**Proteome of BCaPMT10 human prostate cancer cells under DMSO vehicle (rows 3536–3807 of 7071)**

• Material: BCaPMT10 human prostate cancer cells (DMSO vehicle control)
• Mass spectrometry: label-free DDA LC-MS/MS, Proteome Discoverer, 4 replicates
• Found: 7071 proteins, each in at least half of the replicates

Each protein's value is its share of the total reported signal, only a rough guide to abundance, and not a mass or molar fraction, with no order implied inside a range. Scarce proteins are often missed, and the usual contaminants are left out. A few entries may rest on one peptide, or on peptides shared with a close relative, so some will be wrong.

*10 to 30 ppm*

| gene | protein name |
| --- | --- |
| AARS2 | Alanine--tRNA ligase, mitochondrial |
| ABCA4 | Retinal-specific phospholipid-transporting ATPase ABCA4 |
| ACACB | Acetyl-CoA carboxylase 2 |
| ADRB2 | Beta-2 adrenergic receptor |
| AGPAT2 | 1-acyl-sn-glycerol-3-phosphate acyltransferase beta |
| AKAP13 | A-kinase anchor protein 13 |
| ALAS1 | 5-aminolevulinate synthase, non-specific, mitochondrial |
| APEH | Acylamino-acid-releasing enzyme |
| ARHGAP10 | Rho GTPase-activating protein 10 |
| ARMC10 | Armadillo repeat-containing protein 10 |
| ARMCX3 | Armadillo repeat-containing X-linked protein 3 |
| ATG7 | Ubiquitin-like modifier-activating enzyme ATG7 |
| ATP10A | Phospholipid-transporting ATPase VA |
| ATP6V1E2 | V-type proton ATPase subunit E 2 |
| ATRAID | All-trans retinoic acid-induced differentiation factor |
| AUH | Methylglutaconyl-CoA hydratase, mitochondrial |
| BCAP29 | B-cell receptor-associated protein 29 |
| BCKDHB | 2-oxoisovalerate dehydrogenase subunit beta, mitochondrial |
| BCL2L13 | Bcl-2-like protein 13 |
| BLM | RecQ-like DNA helicase BLM |
| BMP1 | Bone morphogenetic protein 1 |
| BOLA3 | BolA-like protein 3 |
| BPTF | Nucleosome-remodeling factor subunit BPTF |
| BROX | BRO1 domain-containing protein BROX |
| CBFB | Core-binding factor subunit beta |
| CCDC12 | Coiled-coil domain-containing protein 12 |
| CCDC137 | Coiled-coil domain-containing protein 137 |
| CCDC43 | Coiled-coil domain-containing protein 43 |
| CCER2 | Coiled-coil domain-containing glutamate-rich protein 2 |
| CCN2 | CCN family member 2 |
| CDC16 | Cell division cycle protein 16 homolog |
| CDK12 | Cyclin-dependent kinase 12 |
| CEBPB | CCAAT/enhancer-binding protein beta |
| CFAP20 | Cilia- and flagella-associated protein 20 |
| CHMP2B | Charged multivesicular body protein 2b |
| CIT | Citron Rho-interacting kinase |
| CLDN14 | Claudin-14 |
| CNDP2 | Cytosolic non-specific dipeptidase |
| CNGA3 | Cyclic nucleotide-gated channel alpha-3 |
| CNOT10 | CCR4-NOT transcription complex subunit 10 |
| CNOT3 | CCR4-NOT transcription complex subunit 3 |
| COG4 | Conserved oligomeric Golgi complex subunit 4 |
| COG8 | Conserved oligomeric Golgi complex subunit 8 |
| COX20 | Cytochrome c oxidase assembly protein COX20, mitochondrial |
| CRKL | Crk-like protein |
| CTNNA3 | Catenin alpha-3 |
| CWC22 | Pre-mRNA-splicing factor CWC22 homolog |
| CYSRT1 | Cysteine-rich tail protein 1 |
| DCAF7 | DDB1- and CUL4-associated factor 7 |
| DDB2 | DNA damage-binding protein 2 |
| DDR1 | Epithelial discoidin domain-containing receptor 1 |
| DENR | Density-regulated protein |
| DHX36 | ATP-dependent DNA/RNA helicase DHX36 |
| DHX37 | Probable ATP-dependent RNA helicase DHX37 |
| DNAH14 | Dynein axonemal heavy chain 14 |
| DNAH6 | Dynein axonemal heavy chain 6 |
| DNAJB2 | DnaJ homolog subfamily B member 2 |
| DNAJB6 | DnaJ homolog subfamily B member 6 |
| DNM3 | Dynamin-3 |
| DPPA2 | Developmental pluripotency-associated protein 2 |
| DRC7 | Dynein regulatory complex subunit 7 |
| DTNBP1 | Dysbindin |
| DVL1P1 | Putative segment polarity protein dishevelled homolog DVL1P1 |
| EFEMP2 | EGF-containing fibulin-like extracellular matrix protein 2 |
| EFHD1 | EF-hand domain-containing protein D1 |
| EFNB3 | Ephrin-B3 |
| EHBP1 | EH domain-binding protein 1 |
| EI24 | Etoposide-induced protein 2.4 homolog |
| EIF1B | Eukaryotic translation initiation factor 1b |
| ERGIC2 | Endoplasmic reticulum-Golgi intermediate compartment protein 2 |
| EXTL2 | Exostosin-like 2 |
| FAM186B | Protein FAM186B |
| FAT4 | Protocadherin Fat 4 |
| FERMT3 | Fermitin family homolog 3 |
| FGD6 | FYVE, RhoGEF and PH domain-containing protein 6 |
| FGFR2 | Fibroblast growth factor receptor 2 |
| FMR1 | Fragile X messenger ribonucleoprotein 1 |
| FRK | Tyrosine-protein kinase FRK |
| FUT8 | Alpha-(1,6)-fucosyltransferase |
| GAL | Galanin peptides |
| GAPVD1 | GTPase-activating protein and VPS9 domain-containing protein 1 |
| GDI1 | Rab GDP dissociation inhibitor alpha |
| GFPT2 | Glutamine--fructose-6-phosphate aminotransferase [isomerizing] 2 |
| GGCX | Vitamin K-dependent gamma-carboxylase |
| GID8 | Glucose-induced degradation protein 8 homolog |
| GIPC1 | PDZ domain-containing protein GIPC1 |
| GLE1 | mRNA export factor GLE1 |
| GM2A | Ganglioside GM2 activator |
| GNAL | Guanine nucleotide-binding protein G(olf) subunit alpha |
| GNAZ | Guanine nucleotide-binding protein G(z) subunit alpha |
| GPR89B | Golgi pH regulator B |
| GPX4 | Phospholipid hydroperoxide glutathione peroxidase GPX4 |
| GRHL2 | Grainyhead-like protein 2 homolog |
| GRIPAP1 | GRIP1-associated protein 1 |
| HCFC2 | Host cell factor 2 |
| HDGFL3 | Hepatoma-derived growth factor-related protein 3 |
| HEATR3 | HEAT repeat-containing protein 3 |
| HERC5 | E3 ISG15--protein ligase HERC5 |
| HIVEP2 | Transcription factor HIVEP2 |
| HRAS | GTPase HRas |
| IBA57 | Iron-sulfur cluster assembly factor IBA57, mitochondrial |
| ICAM1 | Intercellular adhesion molecule 1 |
| IL11 | Interleukin-11 |
| IL1RAP | Interleukin-1 receptor accessory protein |
| IMPA1 | Inositol monophosphatase 1 |
| IMPDH1 | Inosine-5'-monophosphate dehydrogenase 1 |
| ITPR2 | Inositol 1,4,5-trisphosphate-gated calcium channel ITPR2 |
| JPT2 | Jupiter microtubule associated homolog 2 |
| KCNV2 | Potassium voltage-gated channel subfamily V member 2 |
| KDM6A | Lysine-specific demethylase 6A |
| KLK10 | Kallikrein-10 |
| KPNA1 | Importin subunit alpha-5 |
| KPNA3 | Importin subunit alpha-4 |
| KPNA7 | Importin subunit alpha-8 |
| LETMD1 | LETM1 domain-containing protein 1 |
| LRGUK | Leucine-rich repeat and guanylate kinase domain-containing protein |
| LTBP3 | Latent-transforming growth factor beta-binding protein 3 |
| LUC7L | Putative RNA-binding protein Luc7-like 1 |
| LUZP1 | Leucine zipper protein 1 |
| LYPLA2 | Acyl-protein thioesterase 2 |
| MAFG | Transcription factor MafG |
| MAP7 | Ensconsin |
| MARCHF5 | E3 ubiquitin-protein ligase MARCHF5 |
| MARF1 | Meiosis regulator and mRNA stability factor 1 |
| MBTD1 | MBT domain-containing protein 1 |
| MICA | MHC class I polypeptide-related sequence A |
| MICAL3 | [F-actin]-monooxygenase MICAL3 |
| MLF2 | Myeloid leukemia factor 2 |
| MMEL1 | Membrane metallo-endopeptidase-like 1 |
| MMP1 | Interstitial collagenase |
| MMS19 | MMS19 nucleotide excision repair protein homolog |
| MSLN | Mesothelin |
| MYH13 | Myosin-13 |
| MYO15A | Unconventional myosin-XV |
| MYO7A | Unconventional myosin-VIIa |
| NAA50 | N-alpha-acetyltransferase 50 |
| NAPG | Gamma-soluble NSF attachment protein |
| NDRG3 | Protein NDRG3 |
| NDUFA11 | NADH dehydrogenase [ubiquinone] 1 alpha subcomplex subunit 11 |
| NDUFAF1 | Complex I intermediate-associated protein 30, mitochondrial |
| NDUFAF4 | NADH dehydrogenase [ubiquinone] 1 alpha subcomplex assembly factor 4 |
| NEO1 | Neogenin |
| NGF | Beta-nerve growth factor |
| NKX1-2 | NK1 transcription factor-related protein 2 |
| NLRC5 | Protein NLRC5 |
| NMI | N-myc-interactor |
| NOA1 | Nitric oxide-associated protein 1 |
| NOS1 | Nitric oxide synthase 1 |
| NT5DC2 | 5'-nucleotidase domain-containing protein 2 |
| NUDCD1 | NudC domain-containing protein 1 |
| OGFOD1 | Prolyl 3-hydroxylase OGFOD1 |
| OGFR | Opioid growth factor receptor |
| OSGEP | tRNA N6-adenosine threonylcarbamoyltransferase |
| PAFAH1B2 | Platelet-activating factor acetylhydrolase IB subunit alpha2 |
| PARS2 | Probable proline--tRNA ligase, mitochondrial |
| PATL1 | Protein PAT1 homolog 1 |
| PAWR | PRKC apoptosis WT1 regulator protein |
| PCDH17 | Protocadherin-17 |
| PCM1 | Pericentriolar material 1 protein |
| PDAP1 | 28 kDa heat- and acid-stable phosphoprotein |
| PEX14 | Peroxisomal membrane protein PEX14 |
| PHRF1 | PHD and RING finger domain-containing protein 1 |
| PIK3C2G | Phosphatidylinositol 3-kinase C2 domain-containing subunit gamma |
| PIK3R4 | Phosphoinositide 3-kinase regulatory subunit 4 |
| PIWIL3 | Piwi-like protein 3 |
| PKD2L1 | Polycystin-2-like protein 1 |
| PLAUR | Urokinase plasminogen activator surface receptor |
| PNKD | Probable thioesterase PNKD |
| POLQ | DNA polymerase theta |
| POLR2D | DNA-directed RNA polymerase II subunit RPB4 |
| POLR2F | DNA-directed RNA polymerases I, II, and III subunit RPABC2 |
| POLR2G | DNA-directed RNA polymerase II subunit RPB7 |
| POLR2I | DNA-directed RNA polymerase II subunit RPB9 |
| PPFIA1 | Liprin-alpha-1 |
| PPP1R7 | Protein phosphatase 1 regulatory subunit 7 |
| PPP2R2B | Serine/threonine-protein phosphatase 2A 55 kDa regulatory subunit B beta isoform |
| PPP2R2D | Serine/threonine-protein phosphatase 2A 55 kDa regulatory subunit B delta isoform |
| PPWD1 | Peptidylprolyl isomerase domain and WD repeat-containing protein 1 |
| PRKRA | Interferon-inducible double-stranded RNA-dependent protein kinase activator A |
| PROSER3 | Proline and serine-rich protein 3 |
| PRPSAP2 | Phosphoribosyl pyrophosphate synthase-associated protein 2 |
| PRSS8 | Prostasin |
| PSEN1 | Presenilin-1 |
| PSMB8 | Proteasome subunit beta type-8 |
| PTK2B | Protein-tyrosine kinase 2-beta |
| PYM1 | Partner of Y14 and mago |
| RABAC1 | Prenylated Rab acceptor protein 1 |
| RALGDS | Ral guanine nucleotide dissociation stimulator |
| RAP1GDS1 | Rap1 GTPase-GDP dissociation stimulator 1 |
| RBFOX1 | RNA binding protein fox-1 homolog 1 |
| RBM7 | RNA-binding protein 7 |
| REDIC1 | Regulator of DNA class I crossover intermediates 1 |
| RELA | Transcription factor p65 |
| RETREG1 | Reticulophagy regulator 1 |
| REV1 | DNA repair protein REV1 |
| RHBDD2 | Rhomboid domain-containing protein 2 |
| RIPK4 | Receptor-interacting serine/threonine-protein kinase 4 |
| ROCK2 | Rho-associated protein kinase 2 |
| RPRD2 | Regulation of nuclear pre-mRNA domain-containing protein 2 |
| RPS19BP1 | Active regulator of SIRT1 |
| RSL24D1 | Probable ribosome biogenesis protein RLP24 |
| SCIN | Scinderin |
| SDC1 | Syndecan-1 |
| SEC16A | Protein transport protein Sec16A |
| SFT2D2 | Vesicle transport protein SFT2B |
| SKP2 | S-phase kinase-associated protein 2 |
| SLC5A5 | Sodium/iodide cotransporter |
| SLC6A15 | Sodium-dependent neutral amino acid transporter B(0)AT2 |
| SLC9A5 | Sodium/hydrogen exchanger 5 |
| SMARCB1 | SWI/SNF-related matrix-associated actin-dependent regulator of chromatin subfamily B member 1 |
| SMARCD2 | SWI/SNF-related matrix-associated actin-dependent regulator of chromatin subfamily D member 2 |
| SMIM34 | Small integral membrane protein 34B |
| SMYD2 | N-lysine methyltransferase SMYD2 |
| SP100 | Nuclear autoantigen Sp-100 |
| SPOCK1 | Testican-1 |
| STAM | Signal transducing adapter molecule 1 |
| STAMBP | STAM-binding protein |
| STRN | Striatin |
| STRN3 | Striatin-3 |
| STX10 | Syntaxin-10 |
| STX7 | Syntaxin-7 |
| SYAP1 | Synapse-associated protein 1 |
| TAOK1 | Serine/threonine-protein kinase TAO1 |
| TARS3 | Threonine--tRNA ligase 2, cytoplasmic |
| TASOR2 | Protein TASOR 2 |
| TCEAL4 | Transcription elongation factor A protein-like 4 |
| TDRD6 | Tudor domain-containing protein 6 |
| TEX2 | Testis-expressed protein 2 |
| TEX35 | Testis-expressed protein 35 |
| TFB1M | Dimethyladenosine transferase 1, mitochondrial |
| THAP5 | THAP domain-containing protein 5 |
| TIMM17B | Mitochondrial import inner membrane translocase subunit Tim17-B |
| TIMM29 | Mitochondrial import inner membrane translocase subunit Tim29 |
| TLE7 | Transducin-like enhancer protein 7 |
| TMEM100 | Transmembrane protein 100 |
| TMEM14C | Transmembrane protein 14C |
| TMEM230 | Transmembrane protein 230 |
| TMEM9B | Transmembrane protein 9B |
| TMPRSS9 | Transmembrane protease serine 9 |
| TNRC18 | Trinucleotide repeat-containing gene 18 protein |
| TNS4 | Tensin-4 |
| TRERF1 | Transcriptional-regulating factor 1 |
| TRIM46 | Tripartite motif-containing protein 46 |
| TRIP10 | Cdc42-interacting protein 4 |
| TRRAP | Transformation/transcription domain-associated protein |
| TSPAN11 | Tetraspanin-11 |
| TTBK1 | Tau-tubulin kinase 1 |
| TUBGCP3 | Gamma-tubulin complex component 3 |
| TXNDC17 | Thioredoxin domain-containing protein 17 |
| TYK2 | Non-receptor tyrosine-protein kinase TYK2 |
| UGT2A2 | UDP-glucuronosyltransferase 2A2 |
| UPF3B | Regulator of nonsense transcripts 3B |
| UPP1 | Uridine phosphorylase 1 |
| UTP25 | U3 small nucleolar RNA-associated protein 25 homolog |
| VCAM1 | Vascular cell adhesion protein 1 |
| VILL | Villin-like protein |
| VTI1B | Vesicle transport through interaction with t-SNAREs homolog 1B |
| WAPL | Wings apart-like protein homolog |
| WDR26 | WD repeat-containing protein 26 |
| WDR70 | WD repeat-containing protein 70 |
| WNK1 | Serine/threonine-protein kinase WNK1 |
| YIF1A | Protein YIF1A |
| YIPF3 | Protein YIPF3 |
| YTHDF2 | YTH domain-containing family protein 2 |
| ZAP70 | Tyrosine-protein kinase ZAP-70 |
| ZC3H12B | Probable ribonuclease ZC3H12B |
| ZC3HC1 | Zinc finger C3HC-type protein 1 |
| ZFAND3 | AN1-type zinc finger protein 3 |
| ZFP1 | Zinc finger protein 1 homolog |
| ZNF324B | Zinc finger protein 324B |
| ZNF462 | Zinc finger protein 462 |
| ZRANB3 | DNA annealing helicase and endonuclease ZRANB3 |